**HSPA9 Stress-70 protein, mitochondrial in Canis lupus**

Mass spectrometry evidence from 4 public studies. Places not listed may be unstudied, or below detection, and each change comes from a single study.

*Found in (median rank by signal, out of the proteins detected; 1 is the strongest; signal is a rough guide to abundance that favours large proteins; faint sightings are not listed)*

• MDCK cells (Canis lupus familiaris with Influenza A virus) [#130 of 1300 (1 study)]
• SI-6 cells (Canis lupus familiaris with Influenza A virus) [#140 of 1300 (1 study)]
• endothelial colony-forming cells [#380 of 7200 (1 study)]
• mammary tumor [#280 of 2000 (1 study)]

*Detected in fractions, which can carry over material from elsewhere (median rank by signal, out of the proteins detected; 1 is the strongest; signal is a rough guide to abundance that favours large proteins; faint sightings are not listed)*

• cecum, mucus [#150 of 2700 (1 study)]
• duodenum, mucus [#220 of 3300 (1 study)]
• jejunum, mucus [#230 of 3500 (1 study)]
• distal colon, mucus [#240 of 3600 (1 study)]
• proximal colon, mucus [#240 of 3200 (1 study)]
• ileum, mucus [#300 of 3100 (1 study)]